Bacteroides thetaiotaomicron BT_2380, Putative oxidoreductase

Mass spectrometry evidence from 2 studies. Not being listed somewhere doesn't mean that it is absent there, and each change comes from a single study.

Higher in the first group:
- egg-white protein vs yeast protein as sole carbon source [Bacteroides thetaiotaomicron VPI-5482 cultures in minimal medium]: 2.7× (n=4)
- rokA (glucokinase) deletion vs wild type [whole cells of Bacteroides thetaiotaomicron VPI-5482]: 2.7× (n=5)
- ppGpp0 in rokA deletion vs rokA deletion alone [whole cells of Bacteroides thetaiotaomicron VPI-5482]: 5× (n=5)
- rokA deletion in ppGpp0 background vs ppGpp0 alone [whole cells of Bacteroides thetaiotaomicron VPI-5482]: 3.3× (n=6)

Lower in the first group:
- yeast protein vs glucose as sole carbon source [Bacteroides thetaiotaomicron VPI-5482 cultures in minimal medium]: 3.1× (n=3)